**ATG7 – Ubiquitin-like modifier-activating enzyme ATG7 in Homo sapiens (entries 1 to 221 of 665)**

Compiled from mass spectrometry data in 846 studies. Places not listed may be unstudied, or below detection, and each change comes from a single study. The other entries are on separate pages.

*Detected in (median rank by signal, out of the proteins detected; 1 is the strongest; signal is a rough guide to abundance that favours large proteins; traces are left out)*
THP-1 macrophages (Homo sapiens with Vaccinia virus) [#400 of 7200 (1 study)]
bone marrow plasma cells [#610 of 5900 (1 study)]
Patu-T cells [#430 of 2800 (1 study)]
cultured breast cell line [#710 of 6900 (1 study)]
blood [#590 of 3400 (1 study)]
synovial membrane [#870 of 7000 (1 study)]
MRC-5 cells (Homo sapiens with Simian adenovirus Y25 with Severe acute respiratory syndrome coronavirus 2) [#850 of 5900 (1 study)]
SNU-423 cells [#910 of 6600 (1 study)]
neutrophils [#630 of 3100 (4 studies, 460 to 890)]
SCaBER cells [#850 of 5400 (1 study)]
low-density neutrophils [#670 of 3200 (1 study)]
pleura [#890 of 5500 (1 study)]
anterior lens capsule [#900 of 5500 (1 study)]
iPSC-derived macrophages [#820 of 4500 (4 studies, 400 to 1300)]
placenta barrier model [#1000 of 7000 (1 study)]
patient-derived tumoroids [#1000 of 6600 (1 study)]
blood neutrophils [#740 of 3500 (10 studies, middle half 540 to 900)]
monocyte-derived macrophages [#790 of 3900 (10 studies, middle half 590 to 1100)]
macrophages [#770 of 3600 (2 studies, 740 to 800)]
microglia [#1100 of 7200 (1 study)]
SNU-387 cells [#1000 of 6300 (2 studies, 390 to 1700)]
cholangiocytes [#1200 of 7500 (1 study)]
mesangial cells [#1100 of 6800 (1 study)]
HPAC cells [#1100 of 6100 (1 study)]
U1 cells (Homo sapiens with Human immunodeficiency virus 1) [#1100 of 6400 (1 study)]
monocytes (Homo sapiens with Zika virus) [#740 of 2800 (1 study)]
myocardium [#1100 of 6000 (1 study)]
1321N1 cells [#1500 of 11000 (1 study)]
intervertebral disc [#540 of 1400 (1 study)]
sputum [#690 of 2200 (2 studies, 310 to 1100)]
Mono-Mac-6 cells [#1100 of 6000 (1 study)]
foreskin fibroblasts [#1300 of 7200 (1 study)]
MRC-5 cells [#1100 of 4700 (2 studies, 870 to 1300)]
midbrain organoids [#1200 of 6300 (1 study)]
THP-1 macrophages [#1000 of 4000 (10 studies, middle half 690 to 1100)]
PL-21 cells [#1200 of 5700 (1 study)]
circulating osteoprogenitor cells [#880 of 2900 (1 study)]
SiHa cells (Homo sapiens with Human papillomavirus type 16) [#1000 of 3900 (1 study)]
intervertebral disc (Homo sapiens with Mycobacterium tuberculosis) [#620 of 1400 (1 study)]
LM2 cells [#1400 of 7400 (1 study)]
prefrontal cortex [#1200 of 5100 (2 studies, 920 to 1500)]
frontal cortex [#1100 of 3900 (4 studies, 720 to 1900)]
mammary epithelial and breast cancer cell lines [#1100 of 4300 (1 study)]
kidney tubular epithelial cells [#1700 of 9200 (1 study)]
SKM-1 cells [#1400 of 6000 (1 study)]
synovial fibroblasts [#1400 of 6000 (1 study)]
urothelial cells [#1500 of 7500 (1 study)]
Hep3B2.1-7 cells [#1400 of 6600 (1 study)]
A549-hACE2 cells (Homo sapiens with Severe acute respiratory syndrome coronavirus 2) [#1500 of 6700 (1 study)]
A549-hACE2 cells [#1500 of 6700 (1 study)]
pancreatic tumor [#1600 of 8200 (2 studies, 1400 to 1800)]
red blood cells [#540 of 880 (2 studies, 530 to 550)]
vertebra bone marrow [#1400 of 5400 (1 study)]
MCF7 and T47D cells [#1600 of 7400 (1 study)]
urothelial cells (Homo sapiens with BK polyomavirus) [#1600 of 7500 (1 study)]
pancreatic stellate cells [#1200 of 4200 (1 study)]
MM6 cells [#1500 of 5900 (1 study)]
fibroblasts (Homo sapiens with human cytomegalovirus) [#1600 of 6600 (1 study)]
cancer-associated fibroblasts [#1600 of 6700 (2 studies, 990 to 2200)]
ML-2 cells [#1500 of 5800 (1 study)]
mature monocyte-derived dendritic cells [#1200 of 3800 (1 study)]
cerebral cortex [#1500 of 5500 (4 studies, 1300 to 2100)]
organotypic epidermis [#1600 of 6700 (1 study)]
hTERT RPE-1 cells [#1700 of 7100 (3 studies, 1400 to 2500)]
LS1034 cells [#1800 of 7900 (1 study)]
cervical squamous cell carcinoma cells [#1600 of 6300 (1 study)]
SIG-M5 cells [#1500 of 5800 (1 study)]
OCI-AML2 cells [#1500 of 5200 (2 studies, 1100 to 1900)]
oocytes [#890 of 1900 (1 study)]
iPSC-derived microglia [#1400 of 4800 (4 studies, 690 to 1700)]
white matter [#1500 of 5200 (2 studies, 1200 to 1800)]
Caki-1 cells [#1200 of 3400 (1 study)]
H1299 cells [#1800 of 7300 (3 studies, 1700 to 2300)]
renal proximal tubular epithelial cells (Homo sapiens with BK polyomavirus) [#1800 of 7500 (1 study)]
blood platelets [#1300 of 3700 (2 studies, 1100 to 1500)]
renal proximal tubular epithelial cells [#1800 of 7500 (1 study)]
U-87 MG cells [#1800 of 7400 (3 studies, 1700 to 2200)]
bone marrow mesenchymal stromal cells [#1600 of 5800 (1 study)]
dermal microvascular endothelial cells [#1700 of 6700 (2 studies, 1100 to 2300)]
HFFF-TERT fibroblasts (Homo sapiens with Vaccinia virus) [#1800 of 6900 (2 studies, 1200 to 2400)]
temporal cortex [#1500 of 4800 (2 studies, 1200 to 1800)]
HFFF-TERT fibroblasts [#1800 of 6900 (2 studies, 1100 to 2400)]
low-grade serous ovarian cancer cells [#1200 of 3400 (1 study)]
lentoid bodies [#2000 of 8700 (1 study)]
testis [#1600 of 5700 (1 study)]
pelvis [#1600 of 5400 (1 study)]
MDA-MB-231-LM2 cells [#1600 of 5600 (1 study)]
MOLM-13 cells [#1700 of 5800 (3 studies, 1400 to 1900)]
NB1 cells [#2000 of 8300 (2 studies, 1500 to 2500)]
OCI-Ly1 cells [#1900 of 7900 (1 study)]
monocytes [#1200 of 2900 (4 studies, 680 to 1300)]
skull bone marrow [#1500 of 4300 (1 study)]
Ishikawa cells [#1800 of 6800 (1 study)]
PLB-985 cells [#1700 of 5900 (1 study)]
A549 cells (Homo sapiens with Simian adenovirus Y25 with Severe acute respiratory syndrome coronavirus 2) [#1800 of 6400 (1 study)]
HFFF-TERT fibroblasts (Homo sapiens with Human betaherpesvirus 5) [#1900 of 7000 (2 studies, 1800 to 1900)]
mesenchymal stem cells [#1800 of 6300 (3 studies, 1400 to 2000)]
LNCaP AI cells [#1800 of 6700 (1 study)]
retinal pigment epithelium [#1900 of 7100 (1 study)]
lung microvascular endothelial cells [#1500 of 4600 (1 study)]
IMR-90 cells [#2000 of 7500 (1 study)]
iPSC-derived neuronal cells [#2000 of 7600 (1 study)]
medulloblastoma tumor [#2100 of 8300 (1 study)]
brain [#1600 of 4900 (4 studies, 1400 to 2500)]
skeletal muscle fibers [#1300 of 3200 (1 study)]
dentate gyrus [#1600 of 4900 (1 study)]
SW1990 cells [#1900 of 7000 (1 study)]
olfactory bulb [#1300 of 3000 (2 studies)]
bronchoalveolar lavage fluid [#1600 of 4600 (1 study)]
TIG-3 cells [#1900 of 6700 (1 study)]
SaOS-2 cells [#2000 of 7000 (1 study)]
skin organoid epidermis [#2000 of 7100 (1 study)]
THP-1 cells [#1600 of 4800 (16 studies, middle half 1200 to 2100)]
liver sinusoidal endothelial cells [#2000 of 6800 (1 study)]
entorhinal cortex [#1600 of 4800 (1 study)]
cultured adipocytes [#1800 of 6000 (1 study)]
limbal epithelial stem cells [#1500 of 4100 (1 study)]
HL-60 cells [#1800 of 5700 (3 studies, 1300 to 1900)]
CD4+ CAR-T cells [#1700 of 5100 (1 study)]
liver endothelial cells [#2200 of 8400 (1 study)]
granulosa cells [#1600 of 4600 (3 studies, 1500 to 1900)]
tear fluid [#1200 of 2700 (6 studies, 770 to 1700)]
OECM-1 cells [#2000 of 6700 (1 study)]
brain endothelial cells [#2200 of 8500 (1 study)]
mature monocyte-derived dendritic cells (Homo sapiens with human herpesvirus 1) [#1500 of 3800 (1 study)]
medulloblastoma [#2100 of 7700 (2 studies, 2000 to 2200)]
low-grade serous ovarian carcinoma cell lines [#1800 of 5500 (1 study)]
U2OS cells [#2000 of 6600 (13 studies, middle half 1800 to 2700)]
PC-3 cells [#2000 of 6400 (9 studies, middle half 1500 to 2100)]
lung endothelial cells [#2300 of 8500 (1 study)]
UM-UC-3 cells [#1600 of 4100 (2 studies, 1100 to 2100)]
blood outgrowth endothelial cells [#2200 of 8300 (1 study)]
monocyte-derived mature dendritic cells [#1500 of 3900 (1 study)]
U937 cells [#1800 of 5400 (6 studies, 1300 to 2800)]
THP-1 cells (Homo sapiens with Mycobacterium marinum) [#1400 of 3100 (1 study)]
cardiac endothelial cells [#2300 of 8400 (1 study)]
bone marrow mesenchymal stem cells [#1900 of 5500 (2 studies, 1800 to 2000)]
middle temporal gyrus [#1400 of 3200 (1 study)]
carotid atherosclerotic plaque [#1700 of 4400 (1 study)]
HEK293T cells (Homo sapiens with Severe acute respiratory syndrome coronavirus 2) [#1800 of 5200 (1 study)]
pelvis bone marrow [#1900 of 5500 (1 study)]
DKFZ-BT40 cells [#1900 of 5600 (1 study)]
dorsolateral prefrontal cortex [#1300 of 2800 (1 study)]
vertebra [#1900 of 5700 (1 study)]
OKF6/TERT1 cells [#1600 of 4100 (1 study)]
SW1463 cells [#2400 of 8600 (1 study)]
sensorimotor cortex [#1400 of 3200 (1 study)]
tumor [#2000 of 6200 (1 study)]
BLM cells [#2300 of 7700 (1 study)]
osteoblasts [#2200 of 7100 (1 study)]
HCCLM3 cells [#2000 of 5800 (1 study)]
Panc-1 cells [#2100 of 6600 (5 studies, 1100 to 2600)]
D283 Med cells [#2500 of 9600 (1 study)]
premotor cortex [#1600 of 3700 (1 study)]
choroid plexus organoids [#2100 of 6300 (1 study)]
skeletal muscle myotubes [#1500 of 3400 (2 studies, 1200 to 1900)]
umbilical vein endothelial cells [#1900 of 5600 (4 studies, 1400 to 3700)]
intestinal epithelial cell monolayers [#1900 of 5500 (1 study)]
ARPE-19 cells [#2100 of 6600 (2 studies)]
SK-N-BE(2) cells [#2300 of 7600 (1 study)]
kidney endothelial cells [#2400 of 8500 (1 study)]
EGI-1 cells [#2000 of 5800 (1 study)]
endothelial colony forming cells [#2400 of 8300 (1 study)]
SK-OV-3 cells [#1800 of 4800 (3 studies, 1800 to 1900)]
drain fluid [#1000 of 1500 (1 study)]
MCF10A cells [#2200 of 7200 (5 studies, 1700 to 2600)]
endometrium [#1700 of 4000 (1 study)]
BJ-5ta cells [#2100 of 6400 (1 study)]
cortical organoids [#1700 of 4100 (2 studies, 1600 to 1700)]
AsPC-1 cells [#1900 of 5300 (2 studies, 1900 to 2000)]
SKOV3-IP1 cells [#2100 of 6300 (1 study)]
DKFZ-BT66 cells [#2000 of 5700 (1 study)]
HBEC3-KT cells [#1800 of 4600 (1 study)]
articular chondrocytes [#2300 of 7200 (1 study)]
skin fibroblasts [#1800 of 4400 (7 studies, 1500 to 3600)]
GAMG cells [#2200 of 7000 (2 studies, 1900 to 2500)]
perirhinal cortex [#1900 of 4900 (1 study)]
HUVEC-CS cells [#2000 of 5900 (1 study)]
skin [#1600 of 3700 (7 studies, 960 to 2200)]
sperm [#1900 of 5000 (4 studies, 1300 to 2300)]
OVCAR-8 cells [#2100 of 6300 (2 studies, 1600 to 2700)]
adrenal medulla [#1300 of 2400 (1 study)]
pancreas [#2100 of 6200 (3 studies, 2100 to 3000)]
monocyte-derived mature dendritic cells (Homo sapiens with Human alphaherpesvirus 2) [#1700 of 3900 (1 study)]
3D bone model [#1600 of 3300 (1 study)]
MEL202 R625G-DEG cells [#2400 of 7900 (1 study)]
Merkel cell carcinoma xenograft tumor (Homo sapiens with Mus musculus) [#2800 of 11000 (1 study)]
monocyte-derived mature dendritic cells (Homo sapiens with Human alphaherpesvirus 1) [#1700 of 3900 (1 study)]
carotid artery [#1300 of 2200 (1 study)]
SK-MEL-28 cells [#2800 of 11000 (1 study)]
giant cell tumor of bone cells [#2300 of 7000 (1 study)]
induced neurons [#2400 of 7600 (3 studies, 2100 to 3500)]
sonicate fluid [#1400 of 2700 (1 study)]
jejunal enteroids [#2200 of 6700 (1 study)]
OCI-AML5 cells [#2100 of 5900 (1 study)]
AML cells [#2100 of 6000 (3 studies, 1700 to 3500)]
skull [#1800 of 4200 (2 studies, 1400 to 2100)]
ovarian tumor [#2400 of 7300 (3 studies, 2200 to 2500)]
pericytes [#2200 of 6500 (1 study)]
LPS141 cells [#2300 of 6600 (1 study)]
1BR3-hTERT cells [#2400 of 7400 (1 study)]
iPSC-derived neural cells [#2500 of 8300 (1 study)]
SNU-C5 cells (Homo sapiens with Escherichia coli) [#2600 of 9100 (1 study)]
mural thrombus [#1200 of 1700 (1 study)]
glioma stem cells [#2600 of 8500 (2 studies, 1900 to 3300)]
differentiated neural progenitor cells [#2200 of 5900 (1 study)]
mature monocyte-derived dendritic cells (Homo sapiens with human herpesvirus 2) [#1700 of 3800 (1 study)]
LNCaP cells [#2200 of 6300 (5 studies, 1400 to 3000)]
exocrine pancreas parenchyma [#2200 of 5900 (1 study)]
BT-549 cells [#2200 of 5900 (4 studies, 1700 to 2400)]
substantia nigra [#2000 of 5000 (2 studies)]
intestinal organoid monolayers (Homo sapiens with microbial community) [#2200 of 6300 (1 study)]
metastatic pancreatic ductal adenocarcinoma tumor [#2400 of 7000 (1 study)]
MV4-11 cells [#2200 of 6300 (6 studies, 2000 to 2800)]
breast tumor [#2000 of 4900 (3 studies, 1700 to 2200)]
parietal cortex [#1700 of 3700 (1 study)]
endothelial cells [#1900 of 4300 (1 study)]
glioblastoma cells [#2300 of 6800 (4 studies, 1900 to 3200)]
ovarian clear cell carcinoma cells [#2200 of 6100 (1 study)]
CA1 region of hippocampus [#2100 of 5300 (1 study)]
pancreatic stroma [#2100 of 5300 (1 study)]